# Sus scrofa Plectin (A0A480MMV1)

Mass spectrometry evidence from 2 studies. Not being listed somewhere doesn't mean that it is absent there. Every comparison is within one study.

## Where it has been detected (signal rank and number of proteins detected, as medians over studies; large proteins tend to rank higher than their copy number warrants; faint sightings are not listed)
vocal fold [rank 19 of 1600 (1 study)]
heart [rank 24 of 1400 (1 study)]
small intestine submucosa [rank 38 of 1300 (1 study)]